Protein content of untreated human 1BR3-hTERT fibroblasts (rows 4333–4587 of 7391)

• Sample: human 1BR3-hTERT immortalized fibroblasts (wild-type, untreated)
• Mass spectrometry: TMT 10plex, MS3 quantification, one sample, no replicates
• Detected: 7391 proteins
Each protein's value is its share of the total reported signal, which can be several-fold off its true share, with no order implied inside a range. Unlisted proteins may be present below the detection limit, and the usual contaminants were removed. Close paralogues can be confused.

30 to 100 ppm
gene	protein
ACOT13	Acyl-coenzyme A thioesterase 13
ACSF2	Medium-chain acyl-CoA ligase ACSF2, mitochondrial
ACSL5	Long-chain-fatty-acid--CoA ligase 5
AFF4	AF4/FMR2 family member 4
AGFG2	Arf-GAP domain and FG repeat-containing protein 2
AK6	Adenylate kinase isoenzyme 6
ALAD	Delta-aminolevulinic acid dehydratase
ANKIB1	Ankyrin repeat and IBR domain-containing protein 1
ANKZF1	tRNA endonuclease ANKZF1
APOO	MICOS complex subunit MIC26
APPL1	DCC-interacting protein 13-alpha
ARHGEF11	Rho guanine nucleotide exchange factor 11
ARIH2	E3 ubiquitin-protein ligase ARIH2
ARL2BP	ADP-ribosylation factor-like protein 2-binding protein
ARMCX4	Armadillo repeat-containing X-linked protein 4
ATG5	Autophagy protein 5
ATP6AP1	V-type proton ATPase subunit S1
ATPAF1	ATP synthase mitochondrial F1 complex assembly factor 1
ATPAF2	ATP synthase mitochondrial F1 complex assembly factor 2
AVL9	Late secretory pathway protein AVL9 homolog
BCS1L	Mitochondrial chaperone BCS1
BOLA2	BolA-like protein 2
BRD7	Bromodomain-containing protein 7
BUD23	18S rRNA (guanine-N(7))-methyltransferase
C1orf122	Uncharacterized protein C1orf122
C5orf24	UPF0461 protein C5orf24
C8orf82	UPF0598 protein C8orf82
CASP1	Caspase-1
CBL	E3 ubiquitin-protein ligase CBL
CCZ1B	Vacuolar fusion protein CCZ1 homolog B
CDC37L1	Hsp90 co-chaperone Cdc37-like 1
CDK16	Cyclin-dependent kinase 16
CDS2	Phosphatidate cytidylyltransferase 2
CEBPB	CCAAT/enhancer-binding protein beta
CENPC	Centromere protein C
CEP170B	Centrosomal protein of 170 kDa protein B
CHMP6	Charged multivesicular body protein 6
CHTF18	Chromosome transmission fidelity protein 18 homolog
CHUK	Inhibitor of nuclear factor kappa-B kinase subunit alpha
CLASRP	CLK4-associating serine/arginine rich protein
CNOT11	CCR4-NOT transcription complex subunit 11
CNST	Consortin
COA7	Cytochrome c oxidase assembly factor 7
COL16A1	Collagen alpha-1(XVI) chain
COX15	Heme A synthase COX15
CRTC2	CREB-regulated transcription coactivator 2
CTDSP1	Carboxy-terminal domain RNA polymerase II polypeptide A small phosphatase 1
DAB2IP	Disabled homolog 2-interacting protein
DAP	Death-associated protein 1
DAXX	Death domain-associated protein 6
DCP1A	mRNA-decapping enzyme 1A
DENND2B	DENN domain-containing protein 2B
DIP2C	Disco-interacting protein 2 homolog C
DMD	Dystrophin
DNAAF10	Dynein axonemal assembly factor 10
DNAJC16	DnaJ homolog subfamily C member 16
DNAJC6	Auxilin
DNASE2	Deoxyribonuclease-2-alpha
DOP1B	Protein DOP1B
DPY30	Protein dpy-30 homolog
DPYD	Dihydropyrimidine dehydrogenase [NADP(+)]
DSEL	Dermatan-sulfate epimerase-like protein
EEF2K	Eukaryotic elongation factor 2 kinase
EIF1AX	Eukaryotic translation initiation factor 1A, X-chromosomal
ELP2	Elongator complex protein 2
ERBB2	Receptor tyrosine-protein kinase erbB-2
ESS2	Splicing factor ESS-2 homolog
EVI5L	EVI5-like protein
EZH2	Histone-lysine N-methyltransferase EZH2
FADS3	Fatty acid desaturase 3
FCF1	rRNA-processing protein FCF1 homolog
FDX2	Ferredoxin-2, mitochondrial
FGFR1OP2	FGFR1 oncogene partner 2
FLCN	Folliculin
FMNL2	Formin-like protein 2
FRMD4A	FERM domain-containing protein 4A
FRRS1	Ferric-chelate reductase 1
FXN	Frataxin, mitochondrial
GALK2	N-acetylgalactosamine kinase
GALM	Galactose mutarotase
GALNS	N-acetylgalactosamine-6-sulfatase
GCFC2	Intron Large complex component GCFC2
GEMIN8	Gem-associated protein 8
GFRA1	GDNF family receptor alpha-1
GIGYF1	GRB10-interacting GYF protein 1
GINS2	DNA replication complex GINS protein PSF2
GLE1	mRNA export factor GLE1
GLIPR1	Glioma pathogenesis-related protein 1
GLMN	Glomulin
GPAA1	GPI-anchor transamidase component GPAA1
GTF3C2	General transcription factor 3C polypeptide 2
HAUS3	HAUS augmin-like complex subunit 3
HAX1	HCLS1-associated protein X-1
HERC1	Probable E3 ubiquitin-protein ligase HERC1
HIRA	Protein HIRA
HLCS	Biotin--protein ligase
HMGCL	Hydroxymethylglutaryl-CoA lyase, mitochondrial
HMGN5	High mobility group nucleosome-binding domain-containing protein 5
HTRA2	Serine protease HTRA2, mitochondrial
IFT20	Intraflagellar transport protein 20 homolog
INTS7	Integrator complex subunit 7
ITPA	Inosine triphosphate pyrophosphatase
ITPRIP	Inositol 1,4,5-trisphosphate receptor-interacting protein
JAM3	Junctional adhesion molecule C
KCTD12	BTB/POZ domain-containing protein KCTD12
KGD4	Alpha-ketoglutarate dehydrogenase component 4
KHDC4	KH homology domain-containing protein 4
KHDRBS3	KH domain-containing, RNA-binding, signal transduction-associated protein 3
LBH	Protein LBH
LCP1	Plastin-2
LMBRD2	G-protein coupled receptor-associated protein LMBRD2
LMCD1	LIM and cysteine-rich domains protein 1
LYRM4	LYR motif-containing protein 4
LZTS2	Leucine zipper putative tumor suppressor 2
MACO1	Macoilin
MAEA	E3 ubiquitin-protein transferase MAEA
MCRS1	Microspherule protein 1
MEMO1	Protein MEMO1
MGAT5	Alpha-1,6-mannosylglycoprotein 6-beta-N-acetylglucosaminyltransferase A
MKRN2	E3 ubiquitin-protein ligase makorin-2
MMAB	Corrinoid adenosyltransferase MMAB
MOB3A	MOB kinase activator 3A
MPDU1	Mannose-P-dolichol utilization defect 1 protein
MPP1	55 kDa erythrocyte membrane protein
MSTO1	Protein misato homolog 1
MTG1	Mitochondrial ribosome-associated GTPase 1
MTIF3	Translation initiation factor IF-3, mitochondrial
MTSS2	Protein MTSS 2
MYO3B	Myosin-IIIb
NAA40	N-alpha-acetyltransferase 40
NDUFA11	NADH dehydrogenase [ubiquinone] 1 alpha subcomplex subunit 11
NDUFAB1	Acyl carrier protein, mitochondrial
NDUFB5	NADH dehydrogenase [ubiquinone] 1 beta subcomplex subunit 5, mitochondrial
NEK6	Serine/threonine-protein kinase Nek6
NFU1	NFU1 iron-sulfur cluster scaffold homolog, mitochondrial
NID2	Nidogen-2
NOL12	Nucleolar protein 12
NPHP3	Nephrocystin-3
NRAS	GTPase NRas
NUDT1	Oxidized purine nucleoside triphosphate hydrolase
NUDT9	ADP-ribose pyrophosphatase, mitochondrial
ODF2	Outer dense fiber protein 2
OSBPL2	Oxysterol-binding protein-related protein 2
OSTC	Oligosaccharyltransferase complex subunit OSTC
OTUD5	OTU domain-containing protein 5
OTUD6B	Deubiquitinase OTUD6B
PANK4	4'-phosphopantetheine phosphatase
PARP2	Poly [ADP-ribose] polymerase 2
PCDH18	Protocadherin-18
PCDHB16	Protocadherin beta-16
PDCD4	Programmed cell death protein 4
PDPK1	3-phosphoinositide-dependent protein kinase 1
PHKB	Phosphorylase b kinase regulatory subunit beta
PHLDA1	Pleckstrin homology-like domain family A member 1
PHLDA2	Pleckstrin homology-like domain family A member 2
PLP2	Proteolipid protein 2
PLS1	Plastin-1
PMM1	Phosphomannomutase 1
POLR1D	DNA-directed RNA polymerases I and III subunit RPAC2
POLR2F	DNA-directed RNA polymerases I, II, and III subunit RPABC2
PPCS	Phosphopantothenate--cysteine ligase
PPIC	Peptidyl-prolyl cis-trans isomerase C
PRAF2	PRA1 family protein 2
PTPN2	Tyrosine-protein phosphatase non-receptor type 2
PTPRG	Receptor-type tyrosine-protein phosphatase gamma
PTPRM	Receptor-type tyrosine-protein phosphatase mu
PTRH1	Peptidyl-tRNA hydrolase
PYCARD	Apoptosis-associated speck-like protein containing a CARD
PYCR3	Pyrroline-5-carboxylate reductase 3
RAB27A	Ras-related protein Rab-27A
RAB30	Ras-related protein Rab-30
RAB31	Ras-related protein Rab-31
RAF1	RAF proto-oncogene serine/threonine-protein kinase
RALB	Ras-related protein Ral-B
RAMAC	RNA guanine-N7 methyltransferase activating subunit
RASSF8	Ras association domain-containing protein 8
RBM15B	Putative RNA-binding protein 15B
RFX5	DNA-binding protein RFX5
RGS19	Regulator of G-protein signaling 19
RHOT1	Mitochondrial Rho GTPase 1
RNF114	E3 ubiquitin-protein ligase RNF114
RNF13	E3 ubiquitin-protein ligase RNF13
RNF14	E3 ubiquitin-protein ligase RNF14
RNGTT	mRNA-capping enzyme
RPF1	Ribosome production factor 1
RPIA	Ribose-5-phosphate isomerase
RPS29	Small ribosomal subunit protein uS14
RRP36	Ribosomal RNA processing protein 36 homolog
RTN4IP1	NAD(P)H oxidoreductase RTN4IP1, mitochondrial
RUFY3	Protein RUFY3
SDE2	Splicing regulator SDE2
SERF2	Small EDRK-rich factor 2
SGCD	Delta-sarcoglycan
SGPL1	Sphingosine-1-phosphate lyase 1
SH3BP5L	SH3 domain-binding protein 5-like
SHPK	Sedoheptulokinase
SIGMAR1	Sigma non-opioid intracellular receptor 1
SIN3B	Paired amphipathic helix protein Sin3b
SKA3	Spindle and kinetochore-associated protein 3
SLC25A46	Mitochondrial outer membrane protein SLC25A46
SLC38A1	Sodium-coupled neutral amino acid symporter 1
SLC39A7	Zinc transporter SLC39A7
SLC43A3	Equilibrative nucleobase transporter 1
SLC6A6	Sodium- and chloride-dependent taurine transporter
SMAD5	Mothers against decapentaplegic homolog 5
SP110	Sp110 nuclear body protein
SP140L	Nuclear body protein SP140-like protein
SP3	Transcription factor Sp3
SPR	Sepiapterin reductase
STXBP4	Syntaxin-binding protein 4
SUOX	Sulfite oxidase, mitochondrial
SUPT7L	STAGA complex 65 subunit gamma
SVIL	Supervillin
SYVN1	E3 ubiquitin-protein ligase synoviolin
TAF6L	TAF6-like RNA polymerase II p300/CBP-associated factor-associated factor 65 kDa subunit 6L
TAPBP	Tapasin
TBCEL	Tubulin-specific chaperone cofactor E-like protein
TDRD3	Tudor domain-containing protein 3
THEM6	Protein THEM6
THG1L	Probable tRNA(His) guanylyltransferase
THOC7	THO complex subunit 7
TLE3	Transducin-like enhancer protein 3
TMBIM6	Bax inhibitor 1
TMEM106B	Transmembrane protein 106B
TMEM9B	Transmembrane protein 9B
TNFAIP2	Tumor necrosis factor alpha-induced protein 2
TP53BP2	Apoptosis-stimulating of p53 protein 2
TRABD	TraB domain-containing protein
TRAPPC4	Trafficking protein particle complex subunit 4
TRIAP1	TP53-regulated inhibitor of apoptosis 1
TSPAN4	Tetraspanin-4
TTC9C	Tetratricopeptide repeat protein 9C
TTF2	Transcription termination factor 2
UBE2H	Ubiquitin-conjugating enzyme E2 H
UBE2Q1	Ubiquitin-conjugating enzyme E2 Q1
UBE2R2	Ubiquitin-conjugating enzyme E2 R2
UBL7	Ubiquitin-like protein 7
URM1	Ubiquitin-related modifier 1
USP1	Ubiquitin carboxyl-terminal hydrolase 1
USP19	Ubiquitin carboxyl-terminal hydrolase 19
USP36	Ubiquitin carboxyl-terminal hydrolase 36
UTP23	rRNA-processing protein UTP23 homolog
VARS2	Valine--tRNA ligase, mitochondrial
VKORC1	Vitamin K epoxide reductase complex subunit 1
VMP1	Vacuole membrane protein 1
VPS26C	Vacuolar protein sorting-associated protein 26C
VTA1	Vacuolar protein sorting-associated protein VTA1 homolog
WARS2	Tryptophan--tRNA ligase, mitochondrial
WWP2	NEDD4-like E3 ubiquitin-protein ligase WWP2
YEATS2	YEATS domain-containing protein 2
YJU2	Splicing factor YJU2
ZCCHC9	Zinc finger CCHC domain-containing protein 9
ZFAND2B	AN1-type zinc finger protein 2B
ZMYND11	Zinc finger MYND domain-containing protein 11
ZNF24	Zinc finger protein 24